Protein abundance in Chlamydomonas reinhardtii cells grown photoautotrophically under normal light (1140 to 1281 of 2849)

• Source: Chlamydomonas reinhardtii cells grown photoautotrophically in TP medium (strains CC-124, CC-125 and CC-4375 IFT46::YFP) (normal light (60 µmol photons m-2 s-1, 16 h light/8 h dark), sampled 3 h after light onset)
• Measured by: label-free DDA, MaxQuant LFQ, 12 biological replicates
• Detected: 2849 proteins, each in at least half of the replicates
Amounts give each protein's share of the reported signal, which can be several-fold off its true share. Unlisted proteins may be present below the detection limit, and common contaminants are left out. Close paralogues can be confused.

CHLRE_16g668600v5 (//unknown protein//): 80 ppm; CHLRE_02g101950v5 (tRNA (uracil-5)-methyltransferase___(1 of 1) K15332 - tRNA (uracil-5-)-methyltransferase): 80 ppm; CHLRE_11g479250v5 ((1 of 1) K14319 - Ran GTPase-activating protein 1 (RANGAP1)): 80 ppm; CHLRE_12g495650v5 ((1 of 2) PTHR19847 - WD40 REPEAT PROTEIN): 80 ppm; EGY1: 80 ppm; NUOB13 (NADH:ubiquinone oxidoreductase 18 kDa subunit___(1 of 1) K03949 - NADH dehydrogenase (ubiquinone) 1 alpha subcomplex subunit 5 (NDUFA5)): 80 ppm; TXC1 (Transcriptional coactivator-like protein___(1 of 1) K15979 - staphylococcal nuclease domain-containing protein 1 (SND1)): 80 ppm; SMP1 (Small nuclear ribonucleoprotein SmD3___(1 of 1) K11088 - small nuclear ribonucleoprotein D3 (SNRPD3, SMD3)): 80 ppm, found in 11 of 12; CHLRE_13g602450v5 (//unknown protein//): 80 ppm; FKB15-4 (Peptidyl-prolyl cis-trans isomerase, FKBP-type___(1 of 3) K09569 - FK506-binding protein 2): 80 ppm, found in 9 of 12; CHLRE_09g408300v5 (//unknown protein//): 80 ppm; GWD1 (R1 Protein, alpha-glucan water dikinase___(1 of 1) K08244 - alpha-glucan, water dikinase (E2.7.9.4)): 79 ppm; CHLRE_16g683081v5 ((1 of 3) K09858 - SEC-C motif domain protein (K09858)): 79 ppm; NUO13 (NADH:ubiquinone oxidoreductase 18 kDa subunit___(1 of 1) K11352 - NADH dehydrogenase (ubiquinone) 1 alpha subcomplex subunit 12 (NDUFA12)): 79 ppm; REF1 (RNA Export Factor___(1 of 1) K12881 - THO complex subunit 4 (THOC4, ALY)): 79 ppm; GCH2 (Putative GTP cyclohydrolase___(1 of 2) 3.5.4.25 - GTP cyclohydrolase II): 78 ppm; TSU1 (Thiosulfate sulfurtransferase___(1 of 1) K01011 - thiosulfate/3-mercaptopyruvate sulfurtransferase (TST, MPST, sseA)): 78 ppm; CHLRE_16g682750v5 (//unknown protein//): 78 ppm, found in 11 of 12; CHLRE_12g549852v5 ((1 of 2) KOG1611 - Predicted short chain-type dehydrogenase): 78 ppm; COPZ1 (Zeta subunit of COP-I complex___(1 of 1) PTHR11043//PTHR11043:SF0 - ZETA-COAT PROTEIN // COATOMER SUBUNIT ZETA-RELATED): 78 ppm; FKB18 (peptidyl-prolyl cis-trans isomerase, FKBP-type___(1 of 1) PTHR10516:SF319 - PEPTIDYL-PROLYL CIS-TRANS ISOMERASE FKBP18, CHLOROPLASTIC): 78 ppm; CHLRE_03g170450v5 (//unknown protein//): 78 ppm; CHLRE_02g097550v5 ((1 of 1) PTHR12532:SF0 - TRANSCRIPTIONAL REGULATORY PROTEIN HAH1-RELATED): 78 ppm; RAB5 (RAB-like GTP-Binding Protein___(1 of 1) K07889 - Ras-related protein Rab-5C (RAB5C)): 77 ppm; TBA1 (Translation factor for chloroplast psbA mRNA___(1 of 1) K00207 - dihydropyrimidine dehydrogenase (NADP+) (DPYD)): 77 ppm; CYP97C3 (Cytochrome P450, CYP97 superfamily___(1 of 1) 1.14.99.45 - Carotene epsilon-monooxygenase / LUT1): 77 ppm.
CHLRE_02g105650v5 (//unknown protein//): 77 ppm, found in 11 of 12; CHLRE_01g014000v5 (//unknown protein//): 77 ppm; CHLRE_06g259100v5 (//unknown protein//): 77 ppm; CHLRE_05g246900v5 ((1 of 2) PF13473 - Cupredoxin-like domain (Cupredoxin_1)): 77 ppm, found in 8 of 12; RPN6 (26S proteasome regulatory subunit___(1 of 1) K03036 - 26S proteasome regulatory subunit N6 (PSMD11, RPN6)): 77 ppm; NUO8 (NADH:ubiquinone oxidoreductase subunit 8___(1 of 1) K03941 - NADH dehydrogenase (ubiquinone) Fe-S protein 8 (NDUFS8)): 77 ppm; FAP174 (Flagellar Associated Protein 174___(1 of 1) PTHR13168//PTHR13168:SF0 - ASSOCIATE OF C-MYC AMY-1 // C-MYC-BINDING PROTEIN): 76 ppm; CMS1: 76 ppm; AAP1 (Aspartyl aminopeptidase-like protein___(1 of 1) 3.4.11.21 - Aspartyl aminopeptidase): 76 ppm; CHLRE_08g376100v5 (Inositol-phosphate phosphatase___(1 of 1) PTHR20854:SF5 - 3(2),5-BISPHOSPHATE NUCLEOTIDASE 1): 76 ppm; TSV1 (Valyl-tRNA synthetase___(1 of 1) PTHR11946:SF76 - ATP BINDING/VALINE-TRNA LIGASE/AMINOACYL-TRNA LIGASE): 76 ppm; BTA1 (Diacylglyceryl-N,N,N-trimethylhomoserine synthesis protein___(1 of 1) K13621 - betaine lipid synthase (BTA1)): 76 ppm; CYN28 (Peptidyl-prolyl cis-trans isomerase, cyclophilin-type___(1 of 1) PTHR11071//PTHR11071:SF286 - PEPTIDYL-PROLYL CIS-TRANS ISOMERASE // SUBFAMILY NOT NAMED): 76 ppm; RPN10 (26S proteasome regulatory subunit___(1 of 1) K03029 - 26S proteasome regulatory subunit N10 (PSMD4, RPN10)): 76 ppm, found in 9 of 12; CHLRE_16g655150v5 ((1 of 2) PTHR14136:SF11 - THYLAKOID LUMENAL 17.4 KDA PROTEIN, CHLOROPLASTIC): 76 ppm; CHLRE_06g307600v5 (Nucleosome assembly protein___(1 of 1) K11290 - template-activating factor I (SET, TAF1, I2PP2A)): 76 ppm; PCN1 (Proliferating cell nuclear antigen homolog___(1 of 1) K04802 - proliferating cell nuclear antigen (PCNA)): 76 ppm; DHC13 (Outer Arm Dynein Heavy Chain alpha___(1 of 2) PTHR10676//PTHR10676:SF36 - DYNEIN HEAVY CHAIN FAMILY PROTEIN // SUBFAMILY NOT NAMED): 76 ppm; PDI4 (Protein disulfide isomerase___(1 of 1) PTHR18929:SF38 - PROTEIN DISULFIDE-ISOMERASE A6): 75 ppm; FAP19 (Flagellar Associated Protein 19___(1 of 1) PTHR24353:SF32 - PROTEIN PKG-2, ISOFORM C): 75 ppm; PAT1 (Phosphate acetyltransferase___(1 of 2) 2.3.1.8 - Phosphate acetyltransferase / Phosphotransacetylase): 75 ppm; MSRA4: 75 ppm; HLM1 (Histone-lysine N-methyltransferase___(1 of 1) K12200 - programmed cell death 6-interacting protein (PDCD6IP, ALIX, RIM20)): 75 ppm; CHLRE_17g734300v5 ((1 of 2) PTHR10903:SF47 - TRANSLOCASE OF CHLOROPLAST 120, CHLOROPLASTIC-RELATED): 75 ppm; CHLRE_09g392500v5 (//unknown protein//): 74 ppm; CGL52 (Uncharacterized protein): 74 ppm.
MST1 (Mastigoneme-like flagellar protein___(1 of 8) PF07699 - GCC2 and GCC3 (GCC2_GCC3)): 74 ppm; LDH1 (D-lactate dehydrogenase___(1 of 1) 1.1.1.28 - D-lactate dehydrogenase / D-lactic dehydrogenase): 74 ppm; AP1B1 (Beta1-Adaptin___(1 of 1) K12392 - AP-1 complex subunit beta-1 (AP1B1)): 74 ppm; FAP151 (Flagellar Associated Protein 151___(1 of 1) K06185 - ATP-binding cassette, subfamily F, member 2 (ABCF2)): 74 ppm; CHLRE_03g158800v5 ((1 of 1) 3.1.2.12 - S-formylglutathione hydrolase): 74 ppm; CHLRE_01g027550v5 ((1 of 3) PTHR24291//PTHR24291:SF54 - FAMILY NOT NAMED // PROTEIN LUTEIN DEFICIENT 5, CHLOROPLASTIC): 74 ppm; HIS5 (Histidinol phosphate aminotransferase___(1 of 1) 2.6.1.9 - Histidinol-phosphate transaminase / Imidazolylacetolphosphate aminotransferase): 73 ppm; CHLRE_07g347150v5 (//unknown protein//): 73 ppm; CHLRE_19g751247v5 ((1 of 1) K16742 - ADP-ribosylation factor-like protein 2-binding protein (ARL2BP, BART)): 73 ppm, found in 10 of 12; TATB: 73 ppm, found in 11 of 12; CHLRE_03g196900v5 ((1 of 1) PTHR10809//PTHR10809:SF6 - VESICLE-ASSOCIATED MEMBRANE PROTEIN-ASSOCIATED PROTEIN // AT11025P-RELATED): 73 ppm; SNE16 (NAD dependent epimerase/dehydratase___(1 of 1) PTHR10366//PTHR10366:SF267 - NAD DEPENDENT EPIMERASE/DEHYDRATASE // PROTEIN F13D11.4): 73 ppm; PNP1 (Chloroplast polyribonucleotide phosphorylase___(1 of 1) 2.7.7.8 - Polyribonucleotide nucleotidyltransferase / Polynucleotide phosphorylase): 73 ppm; CLC1 (Clathrin light chain___(1 of 1) PTHR10639 - CLATHRIN LIGHT CHAIN): 73 ppm; CPLD52 (Conserved in the Plant Lineage and Diatoms___(1 of 1) PTHR10366//PTHR10366:SF389 - NAD DEPENDENT EPIMERASE/DEHYDRATASE // SUBFAMILY NOT NAMED): 73 ppm; CHLRE_10g419950v5 ((1 of 5) PF00536 - SAM domain (Sterile alpha motif) (SAM_1)): 73 ppm; CHLRE_09g400050v5 (//unknown protein//): 73 ppm; CHLRE_12g544050v5 ((1 of 2) KOG0145 - RNA-binding protein ELAV/HU (RRM superfamily)): 73 ppm, found in 9 of 12; CHLRE_02g092400v5 ((1 of 1) PTHR10693 - RAS GTPASE-ACTIVATING PROTEIN-BINDING PROTEIN): 73 ppm; FAP295 (Flagellar Associated Protein 295___(1 of 2) PTHR24353:SF37 - PROTEIN KINASE DC1-RELATED): 72 ppm; PRT1 (Anthranilate phosphoribosyltransferase___(1 of 1) 2.4.2.18 - Anthranilate phosphoribosyltransferase / Phosphoribosyl-anthranilate pyrophosphorylase): 72 ppm; CHLRE_06g278165v5 ((1 of 37) 3.4.24.38 - Gametolysin / Lysin): 72 ppm; FAP252 (Flagellar Associated Protein 252___(1 of 1) PTHR10891:SF596 - SPERMATOGENESIS-ASSOCIATED PROTEIN 21): 72 ppm, found in 11 of 12; MAP2 (Methionine aminopeptidase___(1 of 1) PTHR10804:SF9 - METHIONINE AMINOPEPTIDASE 2): 72 ppm; CGL31 (Conserved in the Green Lineage___(1 of 1) PTHR12599//PTHR12599:SF8 - PTERIN-4-ALPHA-CARBINOLAMINE DEHYDRATASE // SUBFAMILY NOT NAMED): 72 ppm; ATPVF (Vacuolar ATP synthase subunit F___(1 of 1) K02151 - V-type H+-transporting ATPase subunit F (ATPeV1F, ATP6S14)): 72 ppm.
CHLRE_10g454734v5 ((1 of 2) K08909 - light-harvesting complex I chlorophyll a/b binding protein 3 (LHCA3)): 72 ppm; CHLRE_09g401515v5 (//unknown protein//): 72 ppm; CHLRE_01g024350v5 ((1 of 2) PTHR10766//PTHR10766:SF49 - TRANSMEMBRANE 9 SUPERFAMILY PROTEIN // SUBFAMILY NOT NAMED): 72 ppm; RNJ1 (chloroplast RNase J___(1 of 1) 3.5.2.6 - Beta-lactamase / Penicillinase): 72 ppm; CPL22 (Conserved in the Plant Lineage___(1 of 4) PF11891 - Domain of unknown function (DUF3411) (DUF3411)): 72 ppm; CLPR3 (inactive subunit of chloroplast ClpP complex___(1 of 2) PTHR10381//PTHR10381:SF18 - ATP-DEPENDENT CLP PROTEASE PROTEOLYTIC SUBUNIT // SUBFAMILY NOT NAMED): 71 ppm; CHLRE_16g687350v5 (Acyl-CoA oxidase/dehydrogenase___(1 of 1) PTHR10909:SF11 - ACYL-COENZYME A OXIDASE-LIKE PROTEIN): 71 ppm; NUO17 (NADH:ubiquinone oxidoreductase 17 kDa subunit): 71 ppm; SABC (Chloroplast sulfate transporter___(1 of 1) K02045 - sulfate transport system ATP-binding protein (cysA)): 71 ppm, found in 11 of 12; MGE1 (Mitochondrial GrpE homolog___(1 of 1) PTHR21237//PTHR21237:SF23 - GRPE PROTEIN // GRPE PROTEIN HOMOLOG, MITOCHONDRIAL): 71 ppm; GUK2 (Guanylate kinase___(1 of 1) PTHR23117//PTHR23117:SF13 - GUANYLATE KINASE-RELATED // GUANYLATE KINASE): 71 ppm; CHLRE_14g627850v5 ((1 of 2) 1.17.1.8 - 4-hydroxy-tetrahydrodipicolinate reductase / Dihydrodipicolinate reductase): 71 ppm; CHLRE_07g315700v5 (peptidylprolyl isomerase): 70 ppm; CHLRE_10g461250v5 ((1 of 1) K06027 - vesicle-fusing ATPase (NSF)): 70 ppm; USP (Wide substrate-specificity UDP-sugar pyrophosphorylase___(1 of 1) 2.7.7.64 - UTP-monosaccharide-1-phosphate uridylyltransferase / USP): 70 ppm; NFS1 (Cysteine desulfurase___(1 of 1) PTHR11601:SF34 - CYSTEINE DESULFURASE, MITOCHONDRIAL): 70 ppm; RFS1 (Riboflavin synthase___(1 of 1) 2.5.1.9 - Riboflavin synthase): 70 ppm; CHLRE_16g665364v5 ((1 of 1) K17530 - doublecortin-like kinase 3): 70 ppm; CHLRE_03g192850v5 ((1 of 1) 2.3.1.193 - tRNA(Met) cytidine acetyltransferase): 70 ppm; HEL57 (DEAD box RNA helicase___(1 of 1) K14811 - ATP-dependent RNA helicase DBP3): 70 ppm; ASK1 (Aspartate kinase___(1 of 1) K00928 - aspartate kinase (lysC)): 70 ppm; CHLRE_06g264050v5 (Ysc84 actin-binding domain-containing protein): 70 ppm, found in 11 of 12; MMP13 (Matrix metalloproteinase___(1 of 37) 3.4.24.38 - Gametolysin / Lysin): 70 ppm; CHLRE_10g452350v5 (//unknown protein//): 70 ppm, found in 11 of 12; CHLRE_01g044600v5 ((1 of 2) PF17047 - Synaptotagmin-like mitochondrial-lipid-binding domain (SMP_LBD)): 70 ppm; ISG2 (Hydroxyproline-rich cell wall protein___(1 of 5) PTHR16631:SF9 - GLUCAN 1,3-BETA-GLUCOSIDASE): 69 ppm.
CGL63 (Conserved in the Green Lineage): 69 ppm; CGL37 (conserved protein related to shikimate kinase): 69 ppm; LCI20 (Putative 2-oxoglutarate/malate translocator___(1 of 1) K03319 - divalent anion:Na+ symporter, DASS family (TC.DASS)): 69 ppm; CHLRE_14g628100v5 (Putative hnRNP splicing factor___(1 of 3) K14947 - epithelial splicing regulatory protein 1/2 (ESRP1_2)): 69 ppm; RSP9 (Radial Spoke Protein 9___(1 of 1) PTHR22069 - MITOCHONDRIAL RIBOSOMAL PROTEIN S18): 69 ppm; CHLRE_02g078507v5 ((1 of 3) PF13326 - Photosystem II Pbs27 (PSII_Pbs27)): 69 ppm; NSG11 (Cofilin/tropomyosin-type actin-binding protein___(1 of 1) K05765 - cofilin (CFL)): 69 ppm; CHLRE_09g406983v5 ((1 of 6) PTHR13748//PTHR13748:SF4 - COBW-RELATED // COBW DOMAIN-CONTAINING PROTEIN DDB_G0274527): 68 ppm; CHLRE_13g576400v5 (aminotransferase related to 4-amino-4-deoxychorismate lyase___(1 of 1) 4.1.3.38 - Aminodeoxychorismate lyase / Enzyme X): 68 ppm; CGL21 (Conserved in the Green Lineage): 68 ppm; RPT1 (26S proteasome regulatory subunit___(1 of 1) K03061 - 26S proteasome regulatory subunit T1 (PSMC2, RPT1)): 68 ppm; CHLRE_09g389430v5 ((1 of 1) PTHR11538:SF40 - PHENYLALANINE--TRNA LIGASE ALPHA SUBUNIT): 68 ppm; CHLRE_16g691450v5 (//unknown protein//): 68 ppm; DII1 (Flagellar inner arm dynein light chain p28___(1 of 1) K10410 - dynein light intermediate chain, axonemal (DNALI)): 67 ppm; ISA1 (isoamylase, starch debranching enzyme___(1 of 1) PTHR10357:SF169 - ISOAMYLASE 1, CHLOROPLASTIC): 67 ppm; NUOB16 (NADH:ubiquinone oxidoreductase B16.6 subunit___(1 of 1) K11353 - NADH dehydrogenase (ubiquinone) 1 alpha subcomplex subunit 13 (NDUFA13)): 67 ppm; CHLRE_17g704850v5 ((1 of 1) K00759 - adenine phosphoribosyltransferase (APRT, apt)): 67 ppm, found in 11 of 12; NUOB10 (NADH:ubiquinone oxidoreductase 17.8 kDa subunit): 67 ppm; EBP1 (Microtubule plus-end binding protein EB1___(1 of 1) K10436 - microtubule-associated protein, RP/EB family (MAPRE)): 67 ppm; RPN9 (26S proteasome regulatory subunit___(1 of 1) K03039 - 26S proteasome regulatory subunit N9 (PSMD13, RPN9)): 67 ppm; CHLRE_10g442700v5 (Nucleoside-triphosphatase, RuvB-like protein___(1 of 1) K11338 - RuvB-like protein 2): 67 ppm; CHLRE_12g498450v5 ((1 of 1) K11493 - regulator of chromosome condensation (RCC1)): 67 ppm; CHLRE_12g492350v5 ((1 of 2) PTHR21530 - PHEROMONE SHUTDOWN PROTEIN): 67 ppm; CHLRE_09g402100v5 (//unknown protein//): 67 ppm; CHLRE_01g056331v5 ((1 of 1) K03152 - 4-methyl-5(b-hydroxyethyl)-thiazole monophosphate biosynthesis (thiJ)): 67 ppm, found in 11 of 12; PRPL21 (Chloroplast ribosomal protein L21___(1 of 1) PTHR21349//PTHR21349:SF3 - 50S RIBOSOMAL PROTEIN L21 // SUBFAMILY NOT NAMED): 66 ppm.
GLC2A (Glucosidase IIa___(1 of 1) 3.2.1.84 - Glucan 1,3-alpha-glucosidase / Exo-1,3-alpha-glucanase): 66 ppm; CHLRE_12g558600v5 (//unknown protein//): 66 ppm; LYR2 (Complex 1 LYR protein domain-containing protein): 66 ppm, found in 11 of 12; LCI9 (Low-CO2-inducible protein___(1 of 5) 3.2.1.3 - Glucan 1,4-alpha-glucosidase / Lysosomal alpha-glucosidase): 66 ppm; CHLRE_06g284550v5 (//unknown protein//): 66 ppm; GAL1 (Galactose kinase___(1 of 1) 2.7.1.6 - Galactokinase): 66 ppm; CHLRE_02g106850v5 (Uncharacterized protein): 66 ppm; CHLRE_02g082877v5 ((1 of 2) K01875 - seryl-tRNA synthetase (SARS, serS)): 65 ppm; MYG1 (MYG1/GAMM1-like protein___(1 of 1) PTHR11215//PTHR11215:SF1 - METAL DEPENDENT HYDROLASE - RELATED // UPF0160 PROTEIN MYG1, MITOCHONDRIAL): 65 ppm; CIM40 (possible chloroplast protein translocon component Tic40): 65 ppm; EIF5B1 (Eukaryotic initiation factor, eIF-5B___(1 of 1) K03243 - translation initiation factor 5B (EIF5B)): 65 ppm; CHLRE_03g177350v5 ((1 of 4) PF11891 - Domain of unknown function (DUF3411) (DUF3411)): 65 ppm.